**Chlorocebus sabaeus A0A0D9SA62 (Peptidyl-prolyl cis-trans isomerase)**

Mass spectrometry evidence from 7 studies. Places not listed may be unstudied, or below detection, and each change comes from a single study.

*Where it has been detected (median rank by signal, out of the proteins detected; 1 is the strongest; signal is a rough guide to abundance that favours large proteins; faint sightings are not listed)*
Vero E6 cells | no. 97 of 5100 (2 studies, 44 to 150)
COS-7 cells | no. 200 of 7900 (1 study)
Vero E6 cells (Chlorocebus sabaeus with Severe acute respiratory syndrome coronavirus 2) | no. 120 of 2900 (6 studies, 82 to 380)